# Arabidopsis thaliana PRMT13 (Probable histone-arginine methyltransferase 1.3)

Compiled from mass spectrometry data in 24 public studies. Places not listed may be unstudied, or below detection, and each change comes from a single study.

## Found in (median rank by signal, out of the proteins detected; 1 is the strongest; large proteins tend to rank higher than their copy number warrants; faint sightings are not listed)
- cultured cells; #1500 of 5100 (2 studies, 1200 to 1800)
- mature pollen; #1400 of 3700 (1 study)
- seedling; #1800 of 5600 (8 studies, middle half 1400 to 3200)
- root; #2100 of 5700 (4 studies, 1500 to 2800)
- cell suspension culture; #2200 of 4800 (1 study)
- shoot; #2400 of 5300 (2 studies, 2100 to 2700)
- whole plant; #2400 of 4900 (3 studies, 2000 to 6700)
- rosette; #2300 of 4000 (2 studies, 1700 to 2900)
- seed; #3800 of 7800 (1 study)

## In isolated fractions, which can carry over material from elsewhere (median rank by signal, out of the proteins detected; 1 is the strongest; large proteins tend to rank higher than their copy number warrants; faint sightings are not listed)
- cell suspension culture, soluble fraction; #1100 of 6000 (1 study)

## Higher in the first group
- Arabidopsis thaliana suspension cell cultures | phosphate vs phosphite | 1.6× (n=4)
- shoots of Arabidopsis thaliana seedlings | 48 h phosphate resupply vs continued phosphate starvation | 1.5× (n=4)
- Arabidopsis thaliana Col-0 plants | carbon starvation vs control with carbon | 1.5× (n=4)

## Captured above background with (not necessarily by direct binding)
- anti-GFP pull-downs from nuclear extracts of induced inflorescences of Arabidopsis thaliana pSPL:SPL-GFP pAP1:AP1-GR ap1 cal plants at 9 days after induction vs nuclear extracts of induced inflorescences of Arabidopsis thaliana pSPL:SPL-GFP pAP1:AP1-GR ap1 cal plants at 9 days after induction | SPL-GFP anti-GFP pull-down vs input | 47× (n=4)